## WDR37 (WD repeat-containing protein 37), Homo sapiens [Q9Y2I8] (entries 1 to 229 of 459)

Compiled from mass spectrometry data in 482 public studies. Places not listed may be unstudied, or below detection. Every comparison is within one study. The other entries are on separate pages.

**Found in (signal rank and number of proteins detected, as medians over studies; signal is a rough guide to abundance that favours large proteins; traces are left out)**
perirhinal cortex | no. 580 of 4900 (1 study)
CA1 region of hippocampus | no. 660 of 5300 (1 study)
entorhinal cortex | no. 640 of 4800 (1 study)
temporal cortex | no. 730 of 4800 (2 studies, 640 to 820)
prefrontal cortex | no. 830 of 5000 (2 studies, 670 to 980)
white matter | no. 710 of 3600 (3 studies, 320 to 1600)
iPSC-derived dopaminergic neurons | no. 1200 of 8800 (1 study)
hippocampal graft (Homo sapiens with Mus musculus) | no. 1100 of 7600 (1 study)
cerebral cortex | no. 890 of 4600 (4 studies, 210 to 1200)
CD4+CCR6+ T cells | no. 1000 of 5000 (1 study)
hippocampus | no. 970 of 4200 (3 studies, 690 to 1600)
middle temporal gyrus | no. 920 of 3200 (1 study)
cortical organoids | no. 1100 of 4900 (4 studies, 620 to 1500)
iPSC-derived neurons | no. 1400 of 6900 (5 studies, 500 to 5300)
blood platelets | no. 1200 of 4100 (1 study)
high-grade glioma | no. 1200 of 4600 (1 study)
sensorimotor cortex | no. 1000 of 3200 (1 study)
naive T cells | no. 1300 of 5400 (1 study)
substantia nigra | no. 1100 of 3200 (4 studies, 640 to 1100)
iPSC-derived cortical neurons | no. 1400 of 5500 (2 studies, 520 to 2300)
patient-derived tumoroids | no. 1600 of 6600 (1 study)
memory T cells | no. 1500 of 5500 (1 study)
iPSC-derived neural cells | no. 1800 of 8300 (1 study)
midbrain organoids | no. 1400 of 4400 (2 studies, 1100 to 1700)
iPSC-derived neuronal cells | no. 1800 of 7600 (1 study)
germinal vesicle oocytes | no. 1600 of 6000 (1 study)
cerebellum | no. 1300 of 3700 (5 studies, 1200 to 2100)
pancreatic neuroendocrine neoplasm | no. 1800 of 7000 (1 study)
premotor cortex | no. 1300 of 3700 (1 study)
2-cell embryo | no. 1700 of 6100 (1 study)
VL-17A cells | no. 1700 of 6100 (1 study)
right atrium | no. 1600 of 5200 (2 studies, 1600 to 1700)
CD34+ hematopoietic stem/progenitor cells | no. 1900 of 7000 (1 study)
amygdala | no. 960 of 1700 (1 study)
frontal cortex | no. 1400 of 3700 (5 studies, 640 to 2200)
medulloblastoma tumor | no. 2100 of 8300 (1 study)
blood | no. 1400 of 3400 (1 study)
left atrium | no. 1700 of 5300 (1 study)
dentate gyrus | no. 1700 of 4900 (1 study)
brain | no. 1700 of 4900 (4 studies, 560 to 1900)
iPSC-derived midbrain dopaminergic neurons | no. 2000 of 6800 (2 studies, 1800 to 2200)
TT cells | no. 2300 of 8100 (1 study)
brain organoids (Homo sapiens with Oropouche virus) | no. 1900 of 5200 (1 study)
retinal pigment epithelium | no. 2200 of 7100 (1 study)
pluripotent stem cell-derived neurons | no. 1700 of 4100 (1 study)
tumor | no. 2100 of 6200 (1 study)
motor cortex | no. 1500 of 3000 (1 study)
medulloblastoma | no. 2400 of 7700 (2 studies, 2100 to 2600)
monocyte-derived macrophages | no. 2000 of 5700 (5 studies, 1700 to 2600)
olfactory bulb | no. 1500 of 3000 (2 studies, 1300 to 1700)
CD3+ T cells | no. 1500 of 3100 (1 study)
temporal lobe | no. 1700 of 3800 (1 study)
exocrine pancreas | no. 2100 of 5800 (2 studies, 1900 to 2300)
conventional CD4+ T cells | no. 1500 of 3000 (1 study)
peripheral blood mononuclear cells | no. 2200 of 6100 (4 studies, 1600 to 3200)
exocrine pancreas parenchyma | no. 2100 of 5900 (1 study)
skull | no. 1800 of 4200 (2 studies, 1200 to 2400)
neutrophils | no. 1800 of 4100 (2 studies, 1700 to 1800)
sperm | no. 2300 of 6800 (2 studies, 1600 to 3000)
cortical neurons | no. 1300 of 2200 (1 study)
skeletal muscle fibers | no. 1600 of 3200 (1 study)
induced neurons | no. 2200 of 5900 (5 studies, 1600 to 3800)
skin tumor | no. 2300 of 6500 (1 study)
NCI-H929 cells | no. 2600 of 8500 (1 study)
breast tumor | no. 2200 of 5800 (2 studies, 2100 to 2200)
intermediate monocytes | no. 1800 of 4100 (1 study)
parietal cortex | no. 1800 of 3700 (1 study)
heart | no. 1900 of 4300 (2 studies, 1400 to 2400)
blood neutrophils | no. 1800 of 4000 (6 studies, 1400 to 2300)
cortical plate | no. 1500 of 2600 (1 study)
metastatic pancreatic ductal adenocarcinoma tumor | no. 2500 of 7000 (1 study)
platelets | no. 1700 of 3500 (4 studies, 1500 to 2400)
occipital cortex | no. 1800 of 3800 (1 study)
heart left ventricle | no. 2400 of 6800 (2 studies, 1500 to 3400)
pancreatic tumor | no. 2700 of 8200 (2 studies, 2300 to 3000)
regulatory T cells | no. 1600 of 3100 (1 study)
iPSC-derived retinal pigment epithelium | no. 2600 of 7600 (1 study)
vertebra | no. 2300 of 5700 (1 study)
SEM cells | no. 2700 of 8100 (1 study)
meninges | no. 1700 of 3100 (1 study)
monocytes | no. 1800 of 3400 (2 studies, 1600 to 1900)
skin-derived mast cells | no. 1900 of 4100 (1 study)
choroid plexus organoids | no. 2400 of 6300 (1 study)
cardiac organoids | no. 2200 of 5200 (2 studies, 2100 to 2400)
pelvis | no. 2300 of 5400 (1 study)
adrenal gland | no. 2400 of 6300 (3 studies, 2000 to 2600)
cerebral organoids | no. 2500 of 6500 (6 studies, 1200 to 2700)
mature monocyte-derived dendritic cells (Homo sapiens with human herpesvirus 1) | no. 1900 of 3800 (1 study)
left atrial appendage | no. 1500 of 2200 (1 study)
Kasumi-1 cells | no. 2200 of 5000 (2 studies, 1700 to 2800)
nasal epithelium ALI culture | no. 2100 of 4300 (1 study)
pancreas | no. 2500 of 6200 (3 studies, 2400 to 2900)
testis | no. 2400 of 5700 (1 study)
nasal epithelium ALI culture (Homo sapiens with Severe acute respiratory syndrome coronavirus 2) | no. 2100 of 4300 (1 study)
OCI-Ly1 cells | no. 2900 of 7900 (1 study)
Caco-2 cells | no. 2700 of 6800 (3 studies, 2400 to 4200)
lung | no. 2500 of 5800 (5 studies, 1200 to 3300)
T cells | no. 2400 of 5100 (3 studies, 1800 to 2500)
CD8+ T cells | no. 1600 of 2400 (2 studies, 1400 to 1800)
iPSC-derived astrocytes (Homo sapiens with JC polyomavirus) | no. 2900 of 7600 (1 study)
dermal microvascular endothelial cells | no. 2700 of 6500 (1 study)
pelvis bone marrow | no. 2500 of 5500 (1 study)
myocardium | no. 2600 of 6000 (1 study)
CD4+ T cells | no. 2400 of 5300 (2 studies, 1900 to 3000)
interventricular septum | no. 2500 of 5400 (1 study)
left ventricle | no. 2500 of 5600 (4 studies, 2000 to 3700)
iPSC-derived microglia | no. 2700 of 6700 (2 studies, 2400 to 3000)
induced regulatory T cells | no. 2000 of 3500 (1 study)
Merkel cell carcinoma xenograft tumor (Homo sapiens with Mus musculus) | no. 3500 of 11000 (1 study)
monocyte-derived mature dendritic cells | no. 2100 of 3900 (1 study)
mature monocyte-derived dendritic cells (Homo sapiens with human herpesvirus 2) | no. 2100 of 3800 (1 study)
kidney | no. 2500 of 5400 (2 studies, 2200 to 2800)
microglia | no. 2900 of 7200 (1 study)
MM.1S cells | no. 2800 of 6800 (5 studies, 2500 to 3800)
nasal mucosa | no. 2200 of 4000 (1 study)
cardiac endothelial cells | no. 3200 of 8400 (1 study)
brainstem | no. 2200 of 4000 (1 study)
dorsolateral prefrontal cortex | no. 1800 of 2800 (1 study)
breast | no. 2800 of 6600 (2 studies, 2100 to 3500)
monocyte-derived mature dendritic cells (Homo sapiens with Human alphaherpesvirus 1) | no. 2200 of 3900 (1 study)
kidney tubulointerstitium | no. 2900 of 6800 (1 study)
bronchoalveolar lavage fluid | no. 2400 of 4600 (1 study)
COR-L24 cells | no. 3200 of 8500 (1 study)
bone marrow plasma cells | no. 2500 of 4900 (2 studies, 2400 to 2600)
pleura | no. 2600 of 5500 (1 study)
iPSC-derived macrophages | no. 2400 of 4500 (4 studies, 2000 to 4600)
mesangial cells | no. 2900 of 6800 (1 study)
low-density neutrophils | no. 2000 of 3100 (1 study)
liver endothelial cells | no. 3300 of 8400 (1 study)
pancreatic islets | no. 2500 of 4700 (3 studies, 2300 to 3100)
lentoid bodies | no. 3400 of 8700 (1 study)
mobilized peripheral blood CD34+ cells | no. 3300 of 8300 (1 study)
mature monocyte-derived dendritic cells | no. 2300 of 3800 (1 study)
monocyte-derived mature dendritic cells (Homo sapiens with Human alphaherpesvirus 2) | no. 2300 of 3900 (1 study)
leukemic stem/progenitor cells | no. 3300 of 7800 (1 study)
ARPE-19 cells | no. 3400 of 8300 (1 study)
macrophages | no. 2300 of 3900 (1 study)
endothelial colony forming cells | no. 3400 of 8300 (1 study)
intestinal epithelial cell monolayers | no. 2800 of 5500 (1 study)
vertebra bone marrow | no. 2800 of 5400 (1 study)
THP-1 cells | no. 2900 of 6000 (6 studies, 2700 to 4200)
blood outgrowth endothelial cells | no. 3500 of 8300 (1 study)
Huh7 cells (Homo sapiens with MERS coronavirus) | no. 3200 of 6900 (1 study)
LGG275 astrocytoma cells | no. 2800 of 5300 (1 study)
OCI-AML3 cells | no. 2600 of 4500 (2 studies, 1700 to 3500)
LNCaP cells | no. 3100 of 6400 (4 studies, 2400 to 4800)
renal proximal tubular epithelial cells | no. 3400 of 7500 (1 study)
melanoma | no. 3300 of 7300 (3 studies, 2400 to 4500)
LNCaP AI cells | no. 3200 of 6700 (1 study)
MCF7-TR cells | no. 2200 of 3100 (1 study)
jejunal enteroids | no. 3200 of 6700 (1 study)
MCF7 and T47D cells | no. 3300 of 7400 (1 study)
valve interstitial cells | no. 3400 of 7600 (1 study)
enteroids | no. 3100 of 6300 (1 study)
chronic lymphocytic leukemia cells | no. 2400 of 3600 (2 studies, 1900 to 2800)
SK-MEL-28 cells | no. 4100 of 11000 (1 study)
CD4+ CAR-T cells | no. 2800 of 5100 (1 study)
renal proximal tubular epithelial cells (Homo sapiens with BK polyomavirus) | no. 3400 of 7500 (1 study)
lung endothelial cells | no. 3600 of 8500 (1 study)
pancreatic stroma | no. 2900 of 5300 (1 study)
stem cell-derived cardiomyocyte aggregates | no. 2500 of 4000 (1 study)
D283 Med cells | no. 3900 of 9600 (1 study)
coronary artery endothelial cells | no. 2700 of 4800 (2 studies, 2400 to 3100)
kidney endothelial cells | no. 3700 of 8500 (1 study)
endothelial cells | no. 2600 of 4300 (1 study)
embryonic stem cells | no. 3900 of 9300 (2 studies, 3700 to 4100)
kidney tubular epithelial cells | no. 3900 of 9200 (1 study)
Huh7 cells (Homo sapiens with SARS coronavirus) | no. 3300 of 6500 (1 study)
pericytes | no. 3300 of 6500 (1 study)
Ishikawa cells | no. 3400 of 6800 (1 study)
RKO cells | no. 3400 of 7000 (5 studies, 2000 to 4500)
aortic endothelial cells | no. 3800 of 8600 (1 study)
brain endothelial cells | no. 3800 of 8500 (1 study)
NALM-6 cells | no. 3700 of 8100 (1 study)
bronchial epithelial cells (Homo sapiens with Severe acute respiratory syndrome-related coronavirus) | no. 3000 of 5400 (1 study)
iPSC-derived astrocytes | no. 3400 of 6900 (2 studies, 2400 to 4400)
iPSC-derived cardiac cells | no. 3400 of 6800 (1 study)
cultured adipocytes | no. 3200 of 6000 (1 study)
thyroid gland | no. 2600 of 4000 (1 study)
kidney cortex | no. 3300 of 6200 (1 study)
liver sinusoidal endothelial cells | no. 3500 of 6800 (1 study)
thoracic aorta | no. 3500 of 6800 (1 study)
iPSC-derived endothelial cells | no. 3400 of 6700 (1 study)
mesenchymal stem cells | no. 3600 of 7500 (1 study)
AML blasts | no. 3200 of 5800 (2 studies)
prostate cancer cells | no. 4200 of 9600 (1 study)
AsPC-1 cells | no. 3500 of 6700 (1 study)
right atrial appendage | no. 2700 of 3900 (1 study)
NB1 cells | no. 3900 of 8300 (2 studies, 3300 to 4500)
JJN-3 cells | no. 4000 of 8400 (1 study)
H441 cells | no. 3800 of 7700 (2 studies, 3700 to 3900)
esophagus | no. 3400 of 6000 (1 study)
THP-1 macrophages | no. 3000 of 4900 (3 studies, 2200 to 3200)
iPSC-derived cardiomyocytes | no. 3400 of 6200 (5 studies, 2200 to 5300)
carotid atherosclerotic plaque | no. 2900 of 4400 (1 study)
MEG-01 cells | no. 3800 of 7300 (2 studies, 3500 to 4000)
peripheral blood leukemia cells | no. 3300 of 5700 (2 studies, 3100 to 3600)
T-ALL cells | no. 3800 of 7500 (1 study)
pericytes (Homo sapiens with Severe acute respiratory syndrome coronavirus 2) | no. 3600 of 6500 (1 study)
MD55A3 cells | no. 3900 of 7700 (1 study)
LS180 cells | no. 4600 of 11000 (1 study)
placenta barrier model | no. 3700 of 7000 (1 study)
synovial membrane | no. 3700 of 7000 (1 study)
neurons | no. 3400 of 5800 (1 study)
HaCaT cells (Homo sapiens with Human alphaherpesvirus 1) | no. 3600 of 6600 (1 study)
Calu-3 cells (Homo sapiens with Severe acute respiratory syndrome coronavirus 2) | no. 3900 of 7400 (3 studies, 3600 to 4700)
lung tumor | no. 3700 of 6800 (2 studies, 3300 to 4100)
urothelial cells | no. 3900 of 7500 (1 study)
urothelial cells (Homo sapiens with BK polyomavirus) | no. 3900 of 7500 (1 study)
TIG-3 cells | no. 3700 of 6700 (1 study)
HFFF-TERT fibroblasts (Homo sapiens with human cytomegalovirus) | no. 3800 of 7300 (1 study)
OVCAR-8 cells | no. 3700 of 6600 (1 study)
HEL cells | no. 3300 of 5500 (1 study)
pericytes (Homo sapiens with Human immunodeficiency virus 1 with Severe acute respiratory syndrome coronavirus 2) | no. 3600 of 6500 (1 study)
hepatic stellate cells | no. 3600 of 6400 (1 study)
luminal progenitor cells | no. 3500 of 5800 (1 study)
hTERT RPE-1 cells | no. 4000 of 7800 (2 studies, 3400 to 4600)
BT-549 cells | no. 3900 of 7200 (2 studies, 3000 to 4700)
skin fibroblasts | no. 3900 of 7300 (2 studies, 3500 to 4300)
bronchial epithelial cells | no. 3400 of 5500 (1 study)
liver | no. 3700 of 6500 (4 studies, 410 to 5000)
HUVEC | no. 4000 of 7500 (4 studies, 3200 to 5500)
MDA-MB-468 cells | no. 4300 of 8800 (2 studies, 4100 to 4500)
skin | no. 3200 of 4800 (1 study)
AML cells | no. 3500 of 5800 (2 studies, 3400 to 3600)
brain microvascular endothelial cells | no. 3800 of 6500 (2 studies, 3400 to 4100)
colorectal tumor | no. 4200 of 8000 (2 studies, 3400 to 4900)
telencephalic organoids | no. 3600 of 5900 (1 study)
Caco-2 cells (Homo sapiens with Severe acute respiratory syndrome coronavirus 2) | no. 3600 of 6100 (2 studies, 3100 to 4100)